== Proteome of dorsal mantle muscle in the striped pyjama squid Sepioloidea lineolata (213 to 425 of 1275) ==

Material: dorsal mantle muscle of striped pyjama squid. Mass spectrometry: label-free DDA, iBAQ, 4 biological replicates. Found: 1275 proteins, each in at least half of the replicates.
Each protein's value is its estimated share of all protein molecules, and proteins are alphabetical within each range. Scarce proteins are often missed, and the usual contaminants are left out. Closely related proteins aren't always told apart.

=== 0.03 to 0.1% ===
Calcium-binding mitochondrial carrier protein Aralar1 (m.21015); 14-3-3 protein epsilon (m.21177); ATP synthase subunit g, mitochondrial (m.22452); m.2711; Collagen alpha-1(I) chain (m.38495); Fibrinogen-like protein 1 (m.44139); Synaptic vesicle membrane protein VAT-1 homolog-like (m.44789); Gelsolin-like protein 2 (m.45051); Lysosomal aspartic protease (m.50786).

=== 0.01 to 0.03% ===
Fructose-1,6-bisphosphatase isozyme 2 (m.10317); Probable pyruvate dehydrogenase E1 component subunit alpha, mitochondrial (m.10819); Rab GDP dissociation inhibitor alpha (m.11591); Adenosylhomocysteinase A (m.11830); Glycogen debranching enzyme (m.12758); Glycogen debranching enzyme (m.12761); Glycerol-3-phosphate dehydrogenase (m.13295); Actin-interacting protein 1 (m.13680); Myophilin (m.13917); Glutaredoxin-1 (m.14476); Histone H2A.V (m.15211); S-formylglutathione hydrolase (m.15277); Sodium/potassium-transporting ATPase subunit beta-1 (m.16258); Laminin subunit beta-1 (m.1729); ADP-sugar pyrophosphatase (m.17290); Matrix metalloproteinase-19 (m.17293); Glutathione S-transferase (m.17417).
Retinal dehydrogenase 2 (m.17647); Argininosuccinate synthase (m.17689); m.18089; Laminin subunit alpha-1 (m.18127); Laminin subunit beta-2 (m.18481); m.18634; Transaldolase (m.18737); Protein disulfide-isomerase (m.18949); Hephaestin-like protein {ECO:0000303 (m.19144); Universal stress protein YxiE (m.19692); Cytochrome c oxidase subunit 5A, mitochondrial (m.19794); Glutamate receptor 2 (m.20002); Xaa-Pro dipeptidase (m.20070); m.20261; Moesin (m.20475); Elongation factor 1-delta (m.21104); m.21138.
Mitochondrial 2-oxoglutarate/malate carrier protein (m.21217); Neurexin-1 (m.2171); 40S ribosomal protein S18 (m.2175); RNA-binding protein cabeza (m.21801); Adenylyl cyclase-associated protein 2 (m.22605); Universal stress protein Mb2028c (m.22639); Vinculin (m.23212); Blastula protease 10 (m.23406); Nidogen-1 (m.23747); Kyphoscoliosis peptidase (m.23867); Dihydrolipoyllysine-residue acetyltransferase component of pyruvate dehydrogenase complex, mitochondrial (m.23922); 60S acidic ribosomal protein P2 (m.23985); Dihydrolipoyl dehydrogenase, mitochondrial (m.24162); m.24287; Actin-related protein 2/3 complex subunit 4 (m.24743); Mitochondrial-processing peptidase subunit beta (m.24846); Hydroxyacyl-coenzyme A dehydrogenase, mitochondrial (m.25454).
Sodium/calcium exchanger 1 (m.25932); Ornithine aminotransferase, mitochondrial (m.26205); Protein usf (m.26248); m.26360; Protein SEC13 homolog (m.26398); UTP--glucose-1-phosphate uridylyltransferase (m.26551); Translationally-controlled tumor protein homolog (m.26606); Opioid growth factor receptor (m.26744); Peroxiredoxin 1 (m.27057); NADP-dependent malic enzyme, mitochondrial (m.27161); Calumenin (m.27299); Sodium/calcium exchanger 2 (m.27455); Sarcoplasmic calcium-binding proteins I, III, and IV (m.28450); Peptidyl-prolyl cis-trans isomerase (m.28745); Ras-related protein Rab-1A (m.29354); Ras-related C3 botulinum toxin substrate 1 (m.29460); Fatty acid-binding protein, liver (m.29560).
Glutathione S-transferase A (m.29763); ATP synthase subunit gamma, mitochondrial (m.29884); Pantetheinase (m.30518); m.30758; m.30762; Ubiquitin-40S ribosomal protein S27a (m.31551); Protein-L-isoaspartate(D-aspartate) O-methyltransferase (m.31717); Tubulin beta chain (m.31742); Tubulin beta-4B chain (m.31744); Dihydrolipoyllysine-residue succinyltransferase component of 2-oxoglutarate dehydrogenase complex, mitochondrial (m.31969); Probable aminopeptidase NPEPL1 (m.32272); m.3308; Ras-like GTP-binding protein RHO (m.33169); m.33214; Fatty acid-binding protein homolog 9 (m.33328); m.33474; Alpha-aminoadipic semialdehyde dehydrogenase (m.33882).
F-actin-capping protein subunit alpha (m.34088); m.34099; Reticulon-4 (m.34134); Titin (m.34262); Titin (m.34267); Titin (m.34275); Titin (m.34283); m.34348; Ras-related protein Rab-10 (m.35180); NAD(P) transhydrogenase, mitochondrial (m.35300); Pyruvate dehydrogenase E1 component subunit beta, mitochondrial (m.35379); Collagen alpha-2(IV) chain (m.35566); Major egg antigen (m.35569); Peptidyl-prolyl cis-trans isomerase B (m.36400); Octopine dehydrogenase {ECO:0000312 (m.36678); Mannose-6-phosphate isomerase (m.36742); Heterogeneous nuclear ribonucleoprotein U-like protein 1 (m.37160).
Titin (m.37245); m.37246; Myosin heavy chain, non-muscle (m.37312); Calcium/calmodulin-dependent protein kinase type II delta chain (m.38228); Synaptopodin 2-like protein (m.38240); 14 kDa phosphohistidine phosphatase (m.38518); Aconitate hydratase, mitochondrial (m.40038); Tubulin alpha-1B chain (m.40252); Cytochrome c (m.40348); Periostin (m.40653); Carbonyl reductase (m.4089); Deoxynucleoside triphosphate triphosphohydrolase SAMHD1 (m.41250); Titin (m.41329); Heat shock protein HSP 90-alpha 1 (m.41594); Barrier-to-autointegration factor (m.41599); Rho GDP-dissociation inhibitor 2 (m.41633); PDZ and LIM domain protein 3 (m.41797).
Ras-related protein Rab-2 (m.42030); Pterin-4-alpha-carbinolamine dehydratase 2 (m.42430); 78 kDa glucose-regulated protein (m.43384); Titin (m.43663); LIM and SH3 domain protein Lasp (m.43904); m.44655; Titin (m.44894); Titin (m.44900); m.44913; Atlastin-2 (m.45086); Polypyrimidine tract-binding protein 2 (m.45276); Microtubule-associated protein futsch (m.45480); Flotillin-1 (m.45555); m.45959; Troponin T, skeletal muscle (m.46065); Titin (m.4666); Titin (m.46768).
Glutamine synthetase (m.46952); Universal stress protein in QAH/OAS sulfhydrylase 3'region (m.47078); 70 kDa neurofilament protein (m.47261); ADP-ribosylation factor 2 (m.47396); P-selectin (m.48290); Ubiquitin carboxyl-terminal hydrolase isozyme L3 (m.48746); Chitotriosidase-1 (m.49087); Titin (m.49881); m.49884; Titin (m.49899); Titin (m.49904); m.49906; m.49908; m.50212; m.50217; m.50219; m.50223.
m.50229; LIM domain-containing protein 2 (m.50320); Neurotrypsin (m.50390); m.50491; m.50507; Bifunctional glutamate/proline--tRNA ligase (m.50544); Sodium/potassium-transporting ATPase subunit alpha (m.50709); Superoxide dismutase (m.52629); Superoxide dismutase (m.54400); Titin (m.54944); m.55368; Laminin subunit gamma-1 (m.55902); Glycogen debranching enzyme {ECO:0000250 (m.5619); Carbonic anhydrase 14 (m.57539); Basement membrane-specific heparan sulfate proteoglycan core protein (m.57639); m.60512; m.60520.
Putative ATP synthase subunit f, mitochondrial (m.7473); NADH dehydrogenase (m.8525); Laminin subunit gamma-1 (m.9834); GMP reductase 2 {ECO:0000255 (TRINITY_DN18792_c0_g1_i1_frame_3_orf_3); TRINITY_DN21005_c0_g1_i1_frame_5_orf_2; Calpain-5 (TRINITY_DN40394_c0_g1_i1_frame_4_orf_1); TRINITY_DN58993_c0_g1_i1_frame_2_orf_6; TRINITY_DN61891_c1_g1_i1_frame_4_orf_1.

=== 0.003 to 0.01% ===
40S ribosomal protein S15 (m.10911); Protein disulfide-isomerase A3 (m.18708); Cytochrome b-c1 complex subunit 2, mitochondrial (m.20085); Calpain-B (m.21559); 4-hydroxybutyrate coenzyme A transferase (m.22081); ELAV-like protein 1 (m.22945); Peptidyl-prolyl cis-trans isomerase FKBP1A (m.23579); m.24283; Transketolase (m.25824); Neural cell adhesion molecule 1 (m.29433); m.3206; Ubiquitin-like modifier-activating enzyme 1 (m.34695); von Willebrand factor A domain-containing protein 7 (m.38970); m.38997; Electron transfer flavoprotein subunit alpha, mitochondrial (m.40821).
Isochorismatase domain-containing protein 2 (m.41150); Heterogeneous nuclear ribonucleoproteins A2/B1 (m.46611); Guanine nucleotide-binding protein G(I)/G(S)/G(O) subunit gamma-12 (m.46783); Titin (m.46885); Titin (m.49903); m.50197; m.50497; m.50499; Poly(U)-specific endoribonuclease-C (m.54059); Calpain-5 (m.61864); 40S ribosomal protein S7 (m.7685).